== LOC100273447 Glutaredoxin-C5 chloroplastic, Zea mays ==

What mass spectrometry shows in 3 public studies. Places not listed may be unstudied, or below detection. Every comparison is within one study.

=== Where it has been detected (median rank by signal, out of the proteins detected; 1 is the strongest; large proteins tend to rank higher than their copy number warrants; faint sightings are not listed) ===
leaf	#660 of 1700 (1 study)
root	#2900 of 5200 (1 study)

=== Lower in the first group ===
RuBisCO-depleted leaf extracts of maize inbred B73; drought (10 days) vs well-watered, in inbred B73: 1.5-fold (n=3)